**5574783, Nucleosome-binding factor SPN POB3 subunit in Aedes aegypti**

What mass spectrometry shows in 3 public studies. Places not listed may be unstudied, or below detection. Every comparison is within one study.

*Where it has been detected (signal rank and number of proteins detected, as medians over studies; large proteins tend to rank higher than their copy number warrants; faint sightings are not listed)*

- midgut — rank 320 of 2900 (1 study)
- larva — rank 190 of 860 (1 study)
- adult female — rank 210 of 450 (1 study)
- embryo (Aedes aegypti with Wolbachia pipientis) — rank 480 of 1000 (1 study)
- testis (Aedes aegypti with Wolbachia pipientis) — rank 1300 of 2400 (1 study)